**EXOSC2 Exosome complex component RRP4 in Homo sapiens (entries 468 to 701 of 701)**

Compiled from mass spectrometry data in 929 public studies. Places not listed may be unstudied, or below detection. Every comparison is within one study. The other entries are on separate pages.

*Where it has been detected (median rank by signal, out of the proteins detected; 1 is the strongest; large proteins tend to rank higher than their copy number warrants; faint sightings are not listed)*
• LX-2 cells; no. 3700 of 7300 (2 studies, 2700 to 4700)
• brain; no. 3200 of 5500 (2 studies, 2400 to 4100)
• endothelial cells; no. 2800 of 4300 (1 study)
• UT-7 cells; no. 3300 of 5900 (1 study)
• bone marrow mesenchymal stem cells; no. 3700 of 7100 (1 study)
• VL-17A cells; no. 3400 of 6100 (1 study)
• 1BR3-hTERT cells; no. 3800 of 7400 (1 study)
• pluripotent stem cell-derived neurons; no. 2800 of 4100 (1 study)
• iPSC-derived astrocytes; no. 3700 of 6800 (4 studies, 3400 to 4200)
• THP-1 macrophages (Homo sapiens with Vaccinia virus); no. 3800 of 7200 (1 study)
• PL-21 cells; no. 3400 of 5700 (1 study)
• pancreatic neuroendocrine neoplasm; no. 3800 of 7000 (1 study)
• aortic endothelial cells; no. 4200 of 8600 (1 study)
• iPSC-derived neural cells; no. 4100 of 8300 (1 study)
• LGG275 astrocytoma cells; no. 3300 of 5300 (1 study)
• RS4;11 cells; no. 3400 of 5800 (1 study)
• ovarian tumor; no. 3900 of 7300 (3 studies, 2900 to 4200)
• iPSC-derived myoblasts; no. 3400 of 5700 (1 study)
• LM2 cells; no. 3900 of 7400 (1 study)
• kidney cortex; no. 3600 of 6200 (1 study)
• pelvis; no. 3400 of 5400 (1 study)
• tumor; no. 3600 of 6200 (1 study)
• mesenchymal stem cells; no. 3900 of 7200 (2 studies, 3500 to 4200)
• urothelial cells; no. 4000 of 7500 (1 study)
• tonsil; no. 3300 of 5000 (1 study)
• GSC456 glioblastoma stem cells; no. 3900 of 7000 (1 study)
• bile duct; no. 3100 of 4600 (1 study)
• urothelial cells (Homo sapiens with BK polyomavirus); no. 4000 of 7500 (1 study)
• colorectal tumor; no. 4200 of 8000 (2 studies, 4100 to 4200)
• MEL202 R625G-DEG cells; no. 4200 of 7900 (1 study)
• renal proximal tubular epithelial cells (Homo sapiens with BK polyomavirus); no. 4100 of 7500 (1 study)
• brain endothelial cells; no. 4400 of 8500 (1 study)
• kidney tubulointerstitium; no. 3900 of 6800 (1 study)
• hepatocytes; no. 3400 of 5200 (2 studies, 3300 to 3500)
• renal proximal tubular epithelial cells; no. 4100 of 7500 (1 study)
• ovarian clear cell carcinoma cells; no. 3700 of 6100 (1 study)
• mesangial cells; no. 4000 of 6800 (1 study)
• A-498 cells; no. 4100 of 7400 (1 study)
• induced hepatocytes; no. 3700 of 5900 (1 study)
• HFFF2 cells (Homo sapiens with Human betaherpesvirus 5); no. 4000 of 6800 (1 study)
• aortic smooth muscle cells; no. 3500 of 5300 (1 study)
• MM6 cells; no. 3700 of 5900 (1 study)
• myotubes; no. 3400 of 4800 (1 study)
• cardiac endothelial cells; no. 4400 of 8400 (1 study)
• vertebra; no. 3700 of 5700 (1 study)
• HEL cells; no. 3600 of 5500 (1 study)
• foreskin fibroblasts; no. 4200 of 7200 (1 study)
• HFFF-TERT fibroblasts (Homo sapiens with Human betaherpesvirus 5); no. 4200 of 7000 (2 studies, 3400 to 4900)
• bone marrow plasma cells; no. 3800 of 5900 (1 study)
• colon goblet cells; no. 4100 of 6800 (1 study)
• lung endothelial cells; no. 4600 of 8500 (1 study)
• pleura; no. 3700 of 5500 (1 study)
• astrocytes (Homo sapiens with Human immunodeficiency virus 1 with Severe acute respiratory syndrome coronavirus 2); no. 3800 of 5600 (1 study)
• ME-1 cells; no. 3800 of 5800 (1 study)
• astrocytes (Homo sapiens with Severe acute respiratory syndrome coronavirus 2); no. 3800 of 5600 (1 study)
• fibroblasts (Homo sapiens with human cytomegalovirus); no. 4100 of 6600 (1 study)
• MRC-5 cells (Homo sapiens with Simian adenovirus Y25 with Severe acute respiratory syndrome coronavirus 2); no. 4000 of 5900 (1 study)
• kidney endothelial cells; no. 4800 of 8500 (1 study)
• endothelial colony forming cells; no. 4700 of 8300 (1 study)
• liver endothelial cells; no. 4700 of 8400 (1 study)
• adrenal gland; no. 4300 of 6900 (2 studies, 3900 to 4800)
• intestinal organoid monolayers (Homo sapiens with microbial community); no. 4200 of 6300 (1 study)
• valve interstitial cells; no. 4600 of 7600 (1 study)
• jejunal enterocytes; no. 4300 of 6200 (1 study)
• osteoblasts; no. 4600 of 7100 (1 study)
• hepatic stellate cells; no. 4400 of 6400 (1 study)
• blood outgrowth endothelial cells; no. 5000 of 8300 (1 study)
• iPSC-derived retinal pigment epithelium; no. 4900 of 7600 (1 study)
• HFFF2 cells; no. 4700 of 6700 (1 study)
• LNCaP AI cells; no. 4700 of 6700 (1 study)
• prefrontal cortex; no. 5700 of 8500 (1 study)

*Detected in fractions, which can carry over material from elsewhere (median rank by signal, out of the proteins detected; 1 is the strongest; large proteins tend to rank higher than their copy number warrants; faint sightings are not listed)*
• HEK293 cells, chromatin; no. 360 of 4500 (1 study)
• BEAS-2B cells, nucleus; no. 340 of 3600 (1 study)
• HEK293F cells, nucleus; no. 630 of 5100 (1 study)
• HAP1 cells, nucleus; no. 460 of 2400 (1 study)
• U2OS cells, nucleus; no. 530 of 3100 (1 study)
• U2OS cells, microtubule-enriched residue; no. 530 of 2800 (1 study)
• Jurkat cells, nucleus; no. 480 of 1900 (1 study)
• U2OS cells, chromatin; no. 670 of 3600 (2 studies, 550 to 790)
• HEK293 cells, nucleoplasm; no. 850 of 4000 (1 study)
• HEK293 cells, Sarkosyl-soluble fraction; no. 790 of 3300 (1 study)
• foreskin fibroblasts, nucleus; no. 940 of 4500 (1 study)
• LS1034 cells, culture medium; no. 1100 of 5700 (1 study)
• naive pluripotent stem cells, chromatin; no. 1100 of 5600 (1 study)
• SW480 cells, culture medium; no. 1100 of 5100 (1 study)
• HEK293T cells, microsomes; no. 1300 of 6400 (1 study)
• MDA-MB-231 cells, nucleus; no. 1100 of 4600 (1 study)
• iPSC-derived cardiac fibroblast matrix, decellularized extracellular matrix; no. 1200 of 5700 (1 study)
• HEK293T cells, REEP5-positive ER membrane vesicles; no. 1000 of 3700 (1 study)
• HCT116 cells, nucleus; no. 1300 of 4700 (1 study)
• NGP cells, plasma membrane; no. 1400 of 5500 (1 study)
• RPE1 cells, chromatin; no. 1400 of 4600 (1 study)
• fibroblasts, nucleus; no. 1700 of 6600 (1 study)
• fibroblasts, nucleus (Homo sapiens with Murine respirovirus); no. 1700 of 6600 (1 study)
• HEK293F cells, cytoplasm; no. 1600 of 5700 (1 study)
• IMR-90 cells, soluble fraction; no. 2000 of 7100 (1 study)

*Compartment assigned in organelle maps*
• nucleus; U2OS cells, NCI-H1975 cells, NCI-H2009 cells, NCI-H727 cells, Flp-In 293 cells, liver, HEK293 cells, SGBS preadipocytes, iNeurons, HCT116 cells, CFBE41o- cells
• high-density nucleosol, including ribosome; HCC827 cells, MCF7 cells, NCI-H322 cells, U251 cells

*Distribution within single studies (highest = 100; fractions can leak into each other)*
• RKO cells 100, induced pluripotent stem cells 49, HT-29 cells 37
• KG-1 cells 100, OCI-AML5 cells 96, SD-1 cells 85, SIG-M5 cells 85, down to ME-1 cells 37
• A375 cells 100, RPMI-7951 cells 80, G-361 cells 61, SH-4 cells 56, down to SK-MEL-1 cells 46
• KYSE-270 cells 100, SU.86.86 cells 65, COR-L24 cells 34, TT cells 27
• induced pluripotent stem cells 100, iPSC-derived endothelial cells 36, HUVEC 25
• HuH-1 cells 100, HLE cells 87, HepG2 cells 81, PH5CH hepatocytes 79, down to SNU-387 cells 27
• SK-MEL-147 cells 100, BLM cells 91, K562 cells 90, Jurkat cells 68, down to MCF7 cells 47
• AsPC-1 cells 100, HPAC cells 68, SW1990 cells 62, Panc 10.05 cells 58, down to MIA PaCa-2 cells 49
• HuH-1 cells 100, HLE cells 86, HepG2 cells 80, Hep3B cells 79, down to SNU-387 cells 26
• ES-2 cells 100, A2780 cells 76, IGROV1 cells 75, JHOC-5 cells 56, down to CaOV3 cells 21
• fractions of MDA-MB-231 cells: small extracellular vesicles 100, blebbisomes 85, large extracellular vesicles 56, motile vesicles 48

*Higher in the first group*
• colorectal cancer tumor vs adjacent normal tissue, in colon tissue from colorectal cancer patients: 1.5-fold (n=45)
• Httex1 72Q vs Httex1 16Q, in urea-soluble insoluble fraction of human HEK293 cells transfected with huntingtin exon 1 constructs: 2.5-fold (n=3)
• MG132 vs untreated, in wild type, in mitochondria isolated from human HEK293 cells: 2.9-fold (n=3)
• cysteine-free medium vs complete medium (24 h), in human HEK293T cells: 1.5-fold (n=4)
• MG132 vs DMSO in cysteine-free medium, in human HEK293T cells: 2.5-fold (n=4)
• HCMV infection (72 h) vs mock, in ZAP knockout cells, in human HFF-1 foreskin fibroblasts: 1.6-fold (n=4)
• iPSC 201B7 vs parental dermal fibroblasts, in human induced pluripotent stem cells 201B7 vs human dermal fibroblasts HDF1388 in culture: 2.9-fold (n=3)
• JC polyomavirus infection (day 14) vs mock infection, in small extracellular vesicles from the supernatant of human iPSC-derived astrocytes: 3.3-fold (n=4)
• JC polyomavirus infection (day 28) vs mock infection, in small extracellular vesicles from the supernatant of human iPSC-derived astrocytes: quantified only in JCPyV D28 (n=4)
• chronic BRAF-inhibitor resistant vs parental, both DMSO-treated, in human K029A melanoma cells: 1.6-fold (n=3)
• hepatocellular carcinoma tumor vs adjacent non-tumor tissue, in liver tissue from patients with hepatocellular carcinoma: 2.1-fold (n=124)
• lymphocyte-rich hepatocellular carcinoma vs adjacent normal tissue, in formalin-fixed paraffin-embedded liver tissue from patients with hepatocellular carcinoma: 3-fold (n=13)
• 100 nM crenolanib vs DMSO control, in extracellular vesicles secreted by human MOLM-14 acute myeloid leukemia cells: 1.7-fold (n=3)
• 10 nM crenolanib plus 50 nM HPI-1 vs DMSO control, in extracellular vesicles secreted by human MOLM-14 acute myeloid leukemia cells: 1.7-fold (n=3)
• pancreatoblastoma vs acinar cell carcinoma, in formalin-fixed paraffin-embedded pancreas tissue from people: 2-fold (n=10)
• 48 h after enzymatic dissociation vs undissociated monolayer, in human induced pluripotent stem cell-derived retinal pigment epithelium monolayers: 1.4-fold (n=3)

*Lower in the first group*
• 22Rv1 prostate cancer cells vs benign RWPE-1 cells, both in MEM, in human 22Rv1 prostate cancer cells vs human RWPE-1 benign prostate epithelial cells: 1.5-fold (n=3)
• osteogenic induction for 14 days vs growth medium (day 0), mock control cells, in human ASC/TERT1 adipose-derived mesenchymal stem cells carrying an empty vector: 1.5-fold (n=3)
• neurons vs neural progenitor cells, in cortical neurons differentiated from human induced pluripotent stem cells vs neural progenitor cells differentiated from human induced pluripotent stem cells: 1.8-fold (n=6)
• cortical organoids (IDMA medium) vs undifferentiated iPSCs, in 10-week cortical organoids differentiated from human induced pluripotent stem cells vs human induced pluripotent stem cells (UCLiOO017-A-1 line): 4.2-fold (n=3)
• STM METTL3 inhibitor vs DMSO, in cultured human cells: 1.3-fold (n=4)
• 14 days of differentiation (PBS) vs undifferentiated, in human neural stem cells differentiated in culture for 14 days vs human neural stem cells in culture: 1.5-fold (n=3)
• HSV-1 infection 48 h vs 0 h, in human gingival fibroblasts cultured in vitro: 1.5-fold (n=3)
• gefitinib-resistant HCC827/GR vs parental HCC827, in human HCC827 lung adenocarcinoma cells: 1.7-fold (n=3)
• TGFB1 (10 ng/mL, 48 h) vs untreated, in human HCCLM3 hepatocellular carcinoma cells: 2.3-fold (n=3)
• heat shock followed by recovery vs control, in crude chromatin fraction of human HEK293 cells: 1.5-fold (n=3)
• day 12 of hepatogenic differentiation vs day 0 undifferentiated, in human induced pluripotent stem cells undergoing hepatogenic differentiation: 3.1-fold (n=4)
• day 12 of HC3X differentiation vs day 0 undifferentiated, in human induced pluripotent stem cells undergoing hepatogenic differentiation: 4.2-fold (n=4)
• miR-940 overexpression vs control pre-miR transfection, in human HT-1080 fibrosarcoma cells: 2-fold (n=4)
• day 7 vs day 0 of differentiation, in human imBMEP-A immortalized bone marrow erythroid progenitor cells: 3.4-fold (n=8)
• replicative senescent vs proliferative, in NP-40-soluble fraction of human IMR90 lung fibroblasts: 1.6-fold (n=4)
• serum starvation (0.01% FBS, 1 day) vs complete medium, in proliferative early-passage human IMR90 lung fibroblasts: 1.5-fold (n=3)
• Ngn2-induced neurons (18 days) vs hiPSCs, in human hiPSC-derived Ngn2-induced neurons vs human hiPSCs: 4.4-fold (n=2)
• day 6 vs day 0 of neuronal differentiation, in H9 human embryonic stem cells differentiating into induced neurons by NGN2 induction: 1.3-fold (n=2)
• day 8 vs day 0 of neuronal differentiation, in H9 human embryonic stem cells differentiating into induced neurons by NGN2 induction: 1.4-fold (n=2)
• day 10 vs day 0 of neuronal differentiation, in H9 human embryonic stem cells differentiating into induced neurons by NGN2 induction: 1.5-fold (n=2)
• day 12 vs day 0 of neuronal differentiation, in H9 human embryonic stem cells differentiating into induced neurons by NGN2 induction: 1.5-fold (n=2)
• 9 days of differentiation vs undifferentiated iPSCs, in human iPSC-derived NGN2-induced glial-free excitatory neurons (igNeurons) differentiated from iPSCs: 3-fold (n=3)
• day 15 vs day 9 of differentiation, in human iPSC-derived NGN2-induced glial-free excitatory neurons (igNeurons) differentiated from iPSCs: 1.6-fold (n=3)
• day 40 neurons vs undifferentiated iPSCs, in human iPSC-derived NGN2-induced glial-free excitatory neurons (igNeurons) differentiated from iPSCs: 7.6-fold (n=3)
• day 7 of neuronal induction vs undifferentiated iPSCs, in human iPSC-derived cells carrying doxycycline-inducible NGN2, cultured feeder-free: 2.3-fold (n=3)
• day 14 of neuronal induction vs undifferentiated iPSCs, in human iPSC-derived cells carrying doxycycline-inducible NGN2, cultured feeder-free: 2.8-fold (n=3)
• day 60 vs day 5 of maturation, wild type, in human iPSC-derived cardiomyocytes: 4.3-fold (n=3)
• day 60 vs day 5 of maturation, cTnC D65A mutant, in human iPSC-derived cardiomyocytes: 2.9-fold (n=3)
• iPSC-derived endothelial cells (day 21) vs undifferentiated iPSCs, in human iPSC-derived endothelial cells vs human induced pluripotent stem cells: 2.6-fold (n=3)
• day 17 of differentiation vs day 0, in human induced pluripotent stem cells differentiated into keratinocytes in culture: 1.7-fold (n=5)
• day 7 of neuronal differentiation vs undifferentiated iPSCs, in human KOLF2.1J iPSCs differentiated into neurons in culture: 1.7-fold (n=5)
• day 10 of neuronal differentiation vs undifferentiated iPSCs, in human KOLF2.1J iPSCs differentiated into neurons in culture: 2-fold (n=5)
• day 14 of neuronal differentiation vs undifferentiated iPSCs, in human KOLF2.1J iPSCs differentiated into neurons in culture: 2.5-fold (n=5)
• day 21 of neuronal differentiation vs undifferentiated iPSCs, in human KOLF2.1J iPSCs differentiated into neurons in culture: 3.3-fold (n=5)
• day 28 of neuronal differentiation vs undifferentiated iPSCs, in human KOLF2.1J iPSCs differentiated into neurons in culture: 4.1-fold (n=5)
• day 4 of differentiation vs day 0 iPSCs, in human Ff-I01 iPSCs differentiated into hepatocyte-like cells in 2D culture: 1.3-fold (n=2)
• day 11 of differentiation vs day 0 iPSCs, in human Ff-I01 iPSCs differentiated into hepatocyte-like cells in 2D culture: 1.3-fold (n=3)
• day 13 of differentiation vs day 0 iPSCs, in human Ff-I01 iPSCs differentiated into hepatocyte-like cells in 2D culture: 1.7-fold (n=3)
• day 17 of differentiation vs day 0 iPSCs, in human Ff-I01 iPSCs differentiated into hepatocyte-like cells in 2D culture: 2-fold (n=2)
• day 21 of differentiation vs day 0 iPSCs, in human Ff-I01 iPSCs differentiated into hepatocyte-like cells in 2D culture: 2.4-fold (n=3)
• basal-out suspension culture vs Matrigel culture, both in differentiation medium for 6 days, in human jejunal enteroids derived from adult stem cells: 1.6-fold (n=4)
• apical-out suspension culture vs Matrigel culture, both in differentiation medium for 6 days, in human jejunal enteroids derived from adult stem cells: 2.7-fold (n=4)
• 10 nM R1881 vs ethanol vehicle, in human LNCaP cells grown in charcoal-stripped serum medium: 2-fold (n=3)
• day 15 of differentiation vs day 0, wild type, in human LUHMES cells differentiated towards neurons in culture: 2.6-fold (n=3)
• ruxolitinib vs untreated, both in hypoxia (1% O2), in mitochondria isolated from human MCF-7 cells: 2.9-fold
• palbociclib (7 days) vs DMSO, in serum-containing medium, in human MDA-MB-231 breast cancer cells: 2.2-fold (n=2)
• palbociclib (7 days) vs DMSO, serum-free medium for the last 24 h, in human MDA-MB-231 breast cancer cells: 1.9-fold (n=3)
• radioresistant vs parental (radiosensitive), in human MDA-MB-231 triple-negative breast cancer cells: 1.5-fold (n=3)
• PC3 prostate cancer cells vs benign RWPE-1 cells, both in MEM, in human PC3 prostate cancer cells vs human RWPE-1 benign prostate epithelial cells: 2.7-fold (n=3)
• day 3 vs day 0 of neuronal induction, 2D culture, in human ReNcell neural stem cells differentiated into neurons: 1.8-fold (n=2)
• day 8 vs day 0 of neuronal induction, 2D culture, in human ReNcell neural stem cells differentiated into neurons: 2.6-fold (n=2)
• day 18 vs day 0 of neuronal induction, 2D culture, in human ReNcell neural stem cells differentiated into neurons: 2-fold (n=2)
• day 3 vs day 0 of neuronal induction, 3D culture, in human ReNcell neural stem cells differentiated into neurons: 1.6-fold (n=2); this study has 2 more such comparisons
• palbociclib 6 days vs 2 days, in human RPE1 cells arrested in G1 with palbociclib: 1.5-fold (n=3)
• palbociclib alone (enlarged) vs palbociclib plus Torin1 for 6 days, in human RPE1 cells arrested in G1 with palbociclib: 1.4-fold (n=3)
• differentiated vs undifferentiated, wild type, in human SH-SY5Y neuroblastoma cells: 2.4-fold (n=3)
• FT671 vs DMSO, undifferentiated, in human SH-SY5Y neuroblastoma cells: 1.5-fold (n=3)
• retinoic acid in 10% FBS for 6 days vs undifferentiated, in human SH-SY5Y neuroblastoma cells: 1.5-fold (n=3)
• retinoic acid then retinoic acid plus TPA in 10% FBS for 6 days vs undifferentiated, in human SH-SY5Y neuroblastoma cells: 1.5-fold (n=3)
• retinoic acid in 3% FBS for 6 days vs undifferentiated, in human SH-SY5Y neuroblastoma cells: 1.8-fold (n=3)
• differentiation for 10 days vs undifferentiated, wild type, in human SH-SY5Y neuroblastoma cells: 1.7-fold (n=3)
• TNF plus cycloheximide (4 h) vs before treatment, in culture supernatant of human THP-1 cells: 1.8-fold (n=4)
• PMA-differentiated M0 macrophages vs undifferentiated THP-1 monocytes, in PMA-differentiated human THP-1 macrophages vs human THP-1 cells: 1.5-fold (n=3)
• aging vs control, in human WI-38 fibroblast cells: 2.5-fold

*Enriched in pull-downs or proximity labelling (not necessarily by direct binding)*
• BirA*-TLK2 pull-down vs BirA* alone, in streptavidin pull-downs of biotinylated proteins from human AD-293 cells transiently expressing BirA* fusions, grown with biotin: 3.1-fold (n=9)
• Sid bait pull-down vs resin without bait, untreated cells, in Sid-bait resin pull-downs from human cultured cells: quantified only in untreated, Sid (n=3)
• Sid bait pull-down vs resin without bait, monensin-treated cells, in Sid-bait resin pull-downs from human cultured cells: quantified only in monensin, Sid (n=3)
• biotin labeling vs no biotin, both after bafilomycin A1 pretreatment, in streptavidin pull-downs from human cells expressing miniTurbo-OPTN-GFP: 5.3-fold (n=4)
• FLAG-TurboID-UPF1 vs FLAG-TurboID alone, in SMG7 knockout cells with SMG5 knockdown, in streptavidin pull-downs of biotinylated proteins from human Flp-In T-REx 293 cells expressing FLAG-TurboID constructs: quantified only in UPF1 KO+SMG5 KD (n=3)
• ADAR1 p110 wild-type bait vs GFP control bait, no interferon, in tagged-bait pull-downs from human Flp-In T-REx 293 cells: 190-fold (n=3)
• ADAR1 p150 wild-type bait vs GFP control bait, no interferon, in tagged-bait pull-downs from human Flp-In T-REx 293 cells: 65-fold (n=2)
• anti-FLAG (FLAG-TCF7L1) pull-down vs IgG control, in chromatin immunoprecipitates from doxycycline-induced human H9-TCF7L1 embryonic stem cells: 34-fold (n=3)
• anti-IGF2BP3 pull-down vs control IgG, DMSO vehicle, in anti-IGF2BP3 or control IgG immunoprecipitates from human HCT116 cells: 20-fold (n=3)
• anti-IGF2BP3 pull-down vs control IgG, tunicamycin, in anti-IGF2BP3 or control IgG immunoprecipitates from human HCT116 cells: 21-fold (n=3)
• UTP4-GFP pull-down vs control, in anti-GFP pull-downs from human HCT116 cells: 3.3-fold (n=3)
• ZCCHC4-GFP pull-down vs GFP alone, in anti-GFP pull-downs from human HEK293 cells expressing ZCCHC4-GFP vs anti-GFP pull-downs from human HEK293 cells expressing GFP: 2.5-fold (n=6)
• full-length RNPS1-TurboID vs NLS-TurboID control, in streptavidin pull-downs of biotinylated proteins from human HEK293 Flp-In T-REx cells expressing FLAG-TurboID constructs: quantified only in RNPS1 full-length (n=4)
• CEP70 CC1-2 fragment pull-down vs RAF1 control pull-down, in anti-FLAG pull-downs from human HEK293T cells transfected with N-terminal Strep-Flag-tagged constructs: 8-fold (n=6)
• K1 anti-dsRNA antibody pull-down vs control, after RNase T1 treatment, in anti-dsRNA antibody pull-downs from RNase T1-treated human HEK293T cell lysate: 7.4-fold (n=4)
• single-stranded DNA oligomer 035 pull-down vs beads only, in lysates of interferon-treated, differentiated HBV-replicating HepG2H1.3 cells, pulled down with streptavidin beads: quantified only in ssDNA 035 (n=4)
• SpCas9-Flag pull-down vs empty-vector control pull-down, in anti-FLAG pull-downs from human MDA-MB-231 cells: 15-fold (n=3)
• anti-ZNF768 antibody pull-down vs anti-Pes1 control antibody pull-down, in anti-immunoprecipitates from human Raji cells: 10-fold (n=3)
• Flag-Tet2CD pull-down vs empty vector pull-down, in anti-FLAG pull-downs from human SW620 colon cancer cells: quantified only in SW620 Tet2CD (n=3, technical repeats)
• TurboID-Δ133p53α pull-down vs TurboID alone, in streptavidin pull-downs from human U2OS Flp-In T-REx cells expressing TurboID fusions, induced with tetracycline for 24 h: 2.5-fold (n=3)
• TurboID-Δ40p53α pull-down vs TurboID alone, in streptavidin pull-downs from human U2OS Flp-In T-REx cells expressing TurboID fusions, induced with tetracycline for 24 h: 3.7-fold (n=3)

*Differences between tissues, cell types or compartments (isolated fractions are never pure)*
• blood outgrowth endothelial cells vs umbilical vein endothelial cells, both untreated, in Homo sapiens: 1.6-fold lower (n=3)
• nucleus vs cytosol, resting cells, in Homo sapiens CD4+ T cells: 1.8-fold higher (n=3)
• isolated cerebral vessels vs bulk cortical tissue, in cortical brain tissue of healthy adult humans: 2.9-fold higher (n=4)
• nucleus vs cytoplasm in mock-infected cells, in Homo sapiens cultured cells: 17-fold higher (n=4)
• epithelium overlying fibroblastic foci vs IPF alveoli, in laser-capture microdissected formalin-fixed lung tissue from humans: 5.5-fold higher (n=11)
• fibroblasts vs iPSCs, in Homo sapiens: 1.6-fold lower (n=3)
• nuclear vs cytoplasmic fraction, mock-infected, in Homo sapiens foreskin fibroblasts: 21-fold higher (n=3)
• nuclear fraction vs cytoplasmic fraction, in Homo sapiens HEK293F cells: 4-fold higher (n=4)
• HUVECs vs iPSCs, in Homo sapiens: 3.3-fold lower (n=3)
• CD44-negative GLAST-negative oligodendrocyte-like cells vs CD44-positive GLAST-positive astrocyte-like cells, in sorted cells of the IDH1-mutant astrocytoma-derived line LGG275 after growth factor withdrawal: 2-fold higher (n=3)
• MoVes vs small EVs, in extracellular vesicles from human MDA-MB-231 breast cancer cells: 2-fold lower (n=3)
• RKO cells vs iPSCs, in Homo sapiens: 2.1-fold higher (n=3)

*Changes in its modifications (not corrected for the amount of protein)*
• K65 acetylation (Q13868): HDAC3 knockout with catalytically inactive HDAC3 vs wild type, in human HAP1 cells: 1.6-fold lower (n=3)
• K70 acetylation (Q13868): HDAC3 knockout with catalytically inactive HDAC3 vs wild type, in human HAP1 cells: 1.6-fold lower (n=3)
• S124 phosphorylation (Q13868): DYRK1A(WT)-SFB overexpression vs parental, in human RPE-1 retinal pigment epithelial cells: 1.7-fold lower (n=4)
• S124 phosphorylation (Q13868): kinase-dead DYRK1A(K188R)-SFB vs wild-type DYRK1A-SFB overexpression, in human RPE-1 retinal pigment epithelial cells: 2-fold higher (n=4)
• S124 phosphorylation (Q13868): SCF (8 min) vs untreated, in human skin-derived mast cells cultured from skin: 2.7-fold higher (n=3)
• S124 phosphorylation (Q13868): SCF (30 min) vs untreated, in human skin-derived mast cells cultured from skin: 4.9-fold higher (n=3)
• S124 phosphorylation (Q13868): SCF (8 min) vs untreated, in human skin-derived mast cells cultured from foreskin tissue: 2.7-fold higher (n=3)
• S124 phosphorylation (Q13868): SCF (30 min) vs untreated, in human skin-derived mast cells cultured from foreskin tissue: 4.9-fold higher (n=3)
• S175 phosphorylation (Q13868): 10% serum (10 min) vs untreated, in human HepG2 cells: 9-fold lower (n=4)
• S175 phosphorylation (Q13868): DYRK1B-SFB overexpression (doxycycline, 36 h) vs DYRK1B control line, in human RPE1 epithelial cells: 4.6-fold lower (n=2)
• S175 phosphorylation (Q13868): DYRK1A(WT)-SFB overexpression vs parental, in human RPE-1 retinal pigment epithelial cells: 1.9-fold lower (n=4)
• S175 phosphorylation (Q13868): kinase-dead DYRK1A(K188R)-SFB vs wild-type DYRK1A-SFB overexpression, in human RPE-1 retinal pigment epithelial cells: 1.5-fold higher (n=4)